== rhoptry kinase family protein ROP33 (TGGT1_201130), Toxoplasma gondii ==

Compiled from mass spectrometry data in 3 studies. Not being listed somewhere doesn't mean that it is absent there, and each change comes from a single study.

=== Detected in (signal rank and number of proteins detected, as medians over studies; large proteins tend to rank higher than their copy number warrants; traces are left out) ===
cultured cells	no. 1500 of 2600 (1 study)
tachyzoites	no. 2100 of 4800 (2 studies, 1800 to 2400)

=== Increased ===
Toxoplasma gondii GT1 tachyzoites purified from infected human foreskin fibroblast cultures; iron depletion (deferoxamine) vs control: 1.6× (n=3)